Oryctolagus cuniculus VCP (15S Mg(2+)-ATPase p97 subunit) [G1SR03]

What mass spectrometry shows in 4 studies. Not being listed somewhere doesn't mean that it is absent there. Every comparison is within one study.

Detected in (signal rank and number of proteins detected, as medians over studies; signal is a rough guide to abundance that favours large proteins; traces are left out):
heart left ventricle [rank 120 of 4300 (1 study)]
liver (Oryctolagus cuniculus with Rabbit haemorrhagic disease virus) [rank 210 of 1200 (1 study)]
seminal plasma [rank 150 of 460 (1 study)]
liver [rank 240 of 1100 (1 study)]

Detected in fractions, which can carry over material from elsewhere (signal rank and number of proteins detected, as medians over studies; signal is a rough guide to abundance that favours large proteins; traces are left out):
brain, extracellular vesicles [rank 10 of 1600 (1 study)]